== Aedes aegypti 5566079 Small ubiquitin-related modifier ==

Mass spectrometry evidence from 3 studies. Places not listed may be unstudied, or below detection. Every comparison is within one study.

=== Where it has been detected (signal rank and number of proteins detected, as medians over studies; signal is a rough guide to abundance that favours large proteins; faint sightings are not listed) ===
• Aag-2 cells — rank 40 of 1400 (1 study)
• Aag-2 cells (Aedes aegypti with Chikungunya virus) — rank 88 of 1300 (1 study)
• larva — rank 100 of 860 (1 study)
• adult female — rank 79 of 450 (1 study)
• embryo (Aedes aegypti with Wolbachia pipientis) — rank 330 of 1000 (1 study)
• testis (Aedes aegypti with Wolbachia pipientis) — rank 540 of 2400 (1 study)